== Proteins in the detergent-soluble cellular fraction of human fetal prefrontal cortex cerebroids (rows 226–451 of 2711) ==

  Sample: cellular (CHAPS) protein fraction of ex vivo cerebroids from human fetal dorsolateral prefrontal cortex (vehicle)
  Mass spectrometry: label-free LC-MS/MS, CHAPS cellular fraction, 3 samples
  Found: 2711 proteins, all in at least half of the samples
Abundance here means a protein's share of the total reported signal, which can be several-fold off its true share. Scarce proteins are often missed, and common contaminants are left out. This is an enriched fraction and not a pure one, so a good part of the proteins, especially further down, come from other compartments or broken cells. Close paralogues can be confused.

Gene,Protein name,Abundance (%)
SEPTIN7,Septin-7,0.056
RAB7A,Ras-related protein Rab-7a,0.055
L1CAM,Neural cell adhesion molecule L1,0.054
PRDX6,Peroxiredoxin-6,0.054
HK1,Hexokinase-1,0.054
SHMT2,"Serine hydroxymethyltransferase, mitochondrial",0.054
PYGB,"Glycogen phosphorylase, brain form",0.053
HBG1,Hemoglobin subunit gamma-1,0.053
AKR1A1,Aldo-keto reductase family 1 member A1,0.053
DCLK1,Serine/threonine-protein kinase DCLK1,0.052
YWHAH,14-3-3 protein eta,0.052
SSB,Lupus La protein,0.052
RAB2A,Ras-related protein Rab-2A,0.052
HDGF,Hepatoma-derived growth factor,0.052
CBX1,Chromobox protein homolog 1,0.052
MTHFD1,"C-1-tetrahydrofolate synthase, cytoplasmic",0.051
DHX15,ATP-dependent RNA helicase DHX15,0.051
AARS1,"Alanine--tRNA ligase, cytoplasmic",0.051
HNRNPDL,Heterogeneous nuclear ribonucleoprotein D-like,0.051
RACK1,Small ribosomal subunit protein RACK1,0.05
SRSF4,Serine/arginine-rich splicing factor 4,0.05
PRKCSH,Glucosidase 2 subunit beta,0.05
HMGCS1,"Hydroxymethylglutaryl-CoA synthase, cytoplasmic",0.049
CARHSP1,Calcium-regulated heat-stable protein 1,0.049
TAGLN2,Transgelin-2,0.049
AHCY,Adenosylhomocysteinase,0.049
HSPB1,Heat shock protein beta-1,0.049
PFKM,"ATP-dependent 6-phosphofructokinase, muscle type",0.049
RPS3,Small ribosomal subunit protein uS3,0.048
TPT1,Translationally-controlled tumor protein,0.048
AKR1B1,Aldo-keto reductase family 1 member B1,0.048
SRSF7,Serine/arginine-rich splicing factor 7,0.047
RPS16,Small ribosomal subunit protein uS9,0.047
DCTN1,Dynactin subunit 1,0.047
CAPZB,"Capping protein (Actin filament) muscle Z-line, beta, isoform CRA_d",0.047
ATP6V1A,V-type proton ATPase catalytic subunit A,0.046
SLC3A2,Amino acid transporter heavy chain SLC3A2,0.046
RPS8,Small ribosomal subunit protein eS8,0.046
HNRNPA0,Heterogeneous nuclear ribonucleoprotein A0,0.046
PA2G4,Proliferation-associated protein 2G4,0.045
NAP1L4,Nucleosome assembly protein 1-like 4,0.045
PDIA4,Protein disulfide-isomerase A4,0.045
PPID,Peptidyl-prolyl cis-trans isomerase D,0.045
H3-7,Histone H3-7,0.045
PCBP1,Poly(rC)-binding protein 1,0.045
RPL12,Large ribosomal subunit protein uL11,0.045
ARF1,ADP-ribosylation factor 1,0.044
RANBP1,Ran-specific GTPase-activating protein,0.044
ACOT7,Cytosolic acyl coenzyme A thioester hydrolase,0.044
RPL7A,Large ribosomal subunit protein eL8,0.043
SLC25A5,ADP/ATP translocase 2,0.043
YARS1,"Tyrosine--tRNA ligase, cytoplasmic",0.043
SRP14,Signal recognition particle 14 kDa protein,0.043
E7EVH7,Kinesin light chain,0.043
CTNNB1,Catenin beta-1,0.043
RPL5,Large ribosomal subunit protein uL18,0.043
CS,"Citrate synthase, mitochondrial",0.043
CENPV,Centromere protein V,0.042
PFN2,Profilin-2,0.042
ALYREF,THO complex subunit 4,0.042
HINT1,Adenosine 5'-monophosphoramidase HINT1,0.041
DDX5,Probable ATP-dependent RNA helicase DDX5,0.041
FKBP3,Peptidyl-prolyl cis-trans isomerase FKBP3,0.041
SEPTIN3,Neuronal-specific septin-3,0.041
ACTN4,Alpha-actinin-4,0.041
AK1,Adenylate kinase isoenzyme 1,0.041
ALDH2,"Aldehyde dehydrogenase, mitochondrial",0.04
MATR3,Matrin-3,0.04
LMNB2,Lamin-B2,0.04
ESD,S-formylglutathione hydrolase,0.04
PPP2CB,Serine/threonine-protein phosphatase 2A catalytic subunit beta isoform,0.04
MIF,Macrophage migration inhibitory factor,0.04
PAICS,Bifunctional phosphoribosylaminoimidazole carboxylase/phosphoribosylaminoimidazole succinocarboxamide synthetase,0.04
CAPZA1,F-actin-capping protein subunit alpha-1,0.04
ANXA5,Annexin A5,0.04
RPS15A,Small ribosomal subunit protein uS8,0.04
NARS1,"Asparagine--tRNA ligase, cytoplasmic",0.039
MYL6,Myosin light polypeptide 6,0.039
PSMD2,26S proteasome non-ATPase regulatory subunit 2,0.039
RPL29,Large ribosomal subunit protein eL29,0.039
EEF1B2,Elongation factor 1-beta,0.039
PRPF8,Pre-mRNA-processing-splicing factor 8,0.039
APEX1,DNA repair nuclease/redox regulator APEX1,0.038
GLOD4,Glyoxalase domain-containing protein 4,0.038
RUVBL2,RuvB-like 2,0.038
ACTR3,Actin-related protein 3,0.037
TPM4,Tropomyosin alpha-4 chain,0.037
HNRNPUL2,Heterogeneous nuclear ribonucleoprotein U-like protein 2,0.037
SNRNP200,U5 small nuclear ribonucleoprotein 200 kDa helicase,0.037
RALY,RNA-binding protein Raly,0.037
RTCB,RNA-splicing ligase RtcB homolog,0.037
ALDH7A1,Alpha-aminoadipic semialdehyde dehydrogenase,0.037
NIPSNAP1,Protein NipSnap homolog 1,0.037
CBX5,Chromobox protein homolog 5,0.036
ATIC,Bifunctional purine biosynthesis protein ATIC,0.036
INA,Alpha-internexin,0.036
USP5,Ubiquitin carboxyl-terminal hydrolase 5,0.036
LRPPRC,"Leucine-rich PPR motif-containing protein, mitochondrial",0.036
TCERG1,Transcription elongation regulator 1,0.036
DDB1,DNA damage-binding protein 1,0.036
IRGQ,Immunity-related GTPase family Q protein,0.036
SYNE2,Nesprin-2,0.035
ATP2A2,Sarcoplasmic/endoplasmic reticulum calcium ATPase 2,0.035
SNRNP70,U1 small nuclear ribonucleoprotein 70 kDa,0.035
RAB6A,Ras-related protein Rab-6A,0.035
ALDOC,Fructose-bisphosphate aldolase C,0.035
CNDP2,Cytosolic non-specific dipeptidase,0.034
OTUB1,Ubiquitin thioesterase,0.034
PRPF19,Pre-mRNA-processing factor 19,0.034
TRA2B,Transformer-2 protein homolog beta,0.034
CAP1,Adenylyl cyclase-associated protein 1,0.034
SHTN1,Shootin-1,0.034
PSMA1,Proteasome subunit alpha type-1,0.034
MACF1,"Microtubule-actin cross-linking factor 1, isoforms 1/2/3/4/5",0.034
GNAS,Guanine nucleotide-binding protein G(s) subunit alpha isoforms XLas,0.034
TAGLN3,Transgelin-3,0.034
GLUD1,"Glutamate dehydrogenase 1, mitochondrial",0.034
EEF1D,Elongation factor 1-delta,0.034
GPM6A,Neuronal membrane glycoprotein M6-a,0.033
NACA,"Nascent polypeptide-associated complex subunit alpha, muscle-specific form",0.033
PSMB5,Proteasome subunit beta type-5,0.033
RUVBL1,RuvB-like 1,0.033
RUFY3,Protein RUFY3,0.033
PTPRZ1,Receptor-type tyrosine-protein phosphatase zeta,0.033
ATP6V1B2,"V-type proton ATPase subunit B, brain isoform",0.033
EIF4A3,Eukaryotic initiation factor 4A-III,0.033
LRRC47,Leucine-rich repeat-containing protein 47,0.033
RAC1,Ras-related C3 botulinum toxin substrate 1,0.033
RCN1,Reticulocalbin-1,0.032
KHDRBS1,"KH domain-containing, RNA-binding, signal transduction-associated protein 1",0.032
PRKAR2B,cAMP-dependent protein kinase type II-beta regulatory subunit,0.032
UBE2N,Ubiquitin-conjugating enzyme E2 N,0.032
QDPR,Dihydropteridine reductase,0.032
CALU,Calumenin,0.032
SEPTIN9,Septin-9,0.032
PSMA6,Proteasome subunit alpha type,0.032
RPL7,Large ribosomal subunit protein uL30,0.031
RHOA,Transforming protein RhoA,0.031
IGF2BP1,Insulin-like growth factor 2 mRNA-binding protein 1,0.031
MAPK1,Mitogen-activated protein kinase 1,0.031
PAFAH1B2,Platelet-activating factor acetylhydrolase IB subunit alpha2,0.031
UQCRC2,"Cytochrome b-c1 complex subunit 2, mitochondrial",0.03
SUMO2,Small ubiquitin-related modifier 2,0.03
WDR1,WD repeat-containing protein 1,0.03
RPS9,Small ribosomal subunit protein uS4,0.03
HYOU1,Hypoxia up-regulated protein 1,0.03
MAP1LC3B2,Microtubule-associated protein 1 light chain 3 beta 2,0.03
PSMD1,26S proteasome non-ATPase regulatory subunit 1,0.03
PGLS,6-phosphogluconolactonase,0.03
PSMD11,26S proteasome non-ATPase regulatory subunit 11,0.03
RPL4,Large ribosomal subunit protein uL4,0.03
FARSB,Phenylalanine--tRNA ligase beta subunit,0.03
AP2B1,AP-2 complex subunit beta,0.03
DDAH1,"N(G),N(G)-dimethylarginine dimethylaminohydrolase 1",0.03
GRB2,Growth factor receptor-bound protein 2,0.029
ACTR2,Actin-related protein 2,0.029
ADH5,Alcohol dehydrogenase class-3,0.029
PSMA4,Proteasome subunit alpha type-4,0.029
ASNS,Asparagine synthetase [glutamine-hydrolyzing],0.029
FDPS,Farnesyl pyrophosphate synthase,0.029
PRDX3,"Thioredoxin-dependent peroxide reductase, mitochondrial",0.029
RPL10A,Large ribosomal subunit protein uL1,0.029
UBE2V2,Ubiquitin-conjugating enzyme E2 variant 2,0.029
ARHGAP35,Rho GTPase-activating protein 35,0.028
AKAP12,A-kinase anchor protein 12,0.028
DYNLL1,"Dynein light chain 1, cytoplasmic",0.028
H2AC1,Histone H2A type 1-A,0.028
H3-3A,Histone H3.3,0.028
EIF3B,Eukaryotic translation initiation factor 3 subunit B,0.028
TUBB2A,Tubulin beta-2A chain,0.028
VAT1,Synaptic vesicle membrane protein VAT-1 homolog,0.028
ARL3,ADP-ribosylation factor-like protein 3,0.027
DDX1,ATP-dependent RNA helicase DDX1,0.027
HSPH1,Heat shock protein 105 kDa,0.027
VAPA,Vesicle-associated membrane protein-associated protein A,0.027
SNRPB,Small nuclear ribonucleoprotein-associated proteins B and B',0.027
CKAP4,Cytoskeleton-associated protein 4,0.027
MYL12A,Myosin regulatory light chain 12A,0.027
RPL26,Large ribosomal subunit protein uL24,0.027
PCMT1,Protein-L-isoaspartate O-methyltransferase,0.027
NUTF2,Nuclear transport factor 2,0.027
PSMA3,Proteasome subunit alpha type-3,0.027
EIF3A,Eukaryotic translation initiation factor 3 subunit A,0.026
PFDN2,Prefoldin subunit 2,0.026
SRSF10,Serine/arginine-rich splicing factor 10,0.026
RPL3,Large ribosomal subunit protein uL3,0.026
PSMC2,26S proteasome regulatory subunit 7,0.026
NEDD4L,E3 ubiquitin-protein ligase NEDD4-like,0.026
MVD,Diphosphomevalonate decarboxylase,0.026
PSMA5,Proteasome subunit alpha type-5,0.026
SRI,Sorcin,0.026
PFKL,"ATP-dependent 6-phosphofructokinase, liver type",0.026
IMPDH2,Inosine-5'-monophosphate dehydrogenase 2,0.026
ELAVL1,ELAV-like protein 1,0.026
CAPRIN1,Caprin-1,0.026
RAB14,Ras-related protein Rab-14,0.025
IPO5,Importin-5,0.025
RPS20,Small ribosomal subunit protein uS10,0.025
MYH9,Myosin-9,0.025
PSMC5,26S proteasome regulatory subunit 8,0.025
ACAT1,"Acetyl-CoA acetyltransferase, mitochondrial",0.025
RPL8,Large ribosomal subunit protein uL2,0.025
EFTUD2,116 kDa U5 small nuclear ribonucleoprotein component,0.025
SARNP,SAP domain-containing ribonucleoprotein,0.025
SAR1A,Small COPII coat GTPase SAR1A,0.025
PCBP2,Poly(rC)-binding protein 2,0.025
SNRPD3,Small nuclear ribonucleoprotein Sm D3,0.025
PHB1,Prohibitin 1,0.025
LSM3,U6 snRNA-associated Sm-like protein LSm3,0.025
H3C15,Histone H3.2,0.025
SRSF9,Serine/arginine-rich splicing factor 9,0.025
OLA1,Obg-like ATPase 1,0.024
PHB2,Prohibitin-2,0.024
MCM4,DNA replication licensing factor MCM4,0.024
RPS19,Small ribosomal subunit protein eS19,0.024
CPNE3,Copine-3,0.024
CBX3,Chromobox protein homolog 3,0.024
CYFIP2,Cytoplasmic FMR1-interacting protein 2,0.024
PSMD3,26S proteasome non-ATPase regulatory subunit 3,0.024
CEP170,Centrosomal protein of 170 kDa,0.024
PSMC4,26S proteasome regulatory subunit 6B,0.024
RAB5C,Ras-related protein Rab-5C,0.024
DDX6,Probable ATP-dependent RNA helicase DDX6,0.024
H2AC21,Histone H2A type 2-B,0.023
SLC25A3,Solute carrier family 25 member 3,0.023
VDAC2,Non-selective voltage-gated ion channel VDAC2,0.023